Leucyl-tRNA synthetase (Lars), Mus musculus

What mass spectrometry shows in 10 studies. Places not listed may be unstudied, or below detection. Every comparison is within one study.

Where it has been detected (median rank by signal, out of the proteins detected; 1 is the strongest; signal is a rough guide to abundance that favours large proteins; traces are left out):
• ML-1 cells | no. 160 of 7000 (1 study)
• somites | no. 430 of 7500 (1 study)
• anterior presomitic mesoderm | no. 450 of 7500 (1 study)
• AML12 cells | no. 340 of 4100 (1 study)
• posterior presomitic mesoderm | no. 520 of 7400 (1 study)
• oocytes | no. 590 of 1100 (2 studies, 300 to 890)
• Hepa 1-6 cells | no. 2100 of 4500 (1 study)
• striatum | no. 3100 of 7800 (1 study)

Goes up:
• Ndufs4 knockout vs non-targeting control — allograft tumors of mouse melanoma cells grown in C57BL/6 mice — 1.5-fold (n=4)

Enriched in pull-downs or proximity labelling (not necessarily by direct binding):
• DPPA3-FLAG anti-FLAG pull-down vs control IgG — anti-FLAG pull-downs from formaldehyde-crosslinked doxycycline-inducible Dppa3-FLAG mouse embryonic stem cells — 2.5-fold (n=3)
• R3 peptide pull-down vs A3 control peptide pull-down — pull-downs with biotinylated peptides from sciatic nerve axoplasm of mice — quantified only in R3 peptide (n=3)
• R4 peptide pull-down vs N4 control peptide pull-down — pull-downs with biotinylated peptides from sciatic nerve axoplasm of mice — quantified only in R4 peptide (n=3)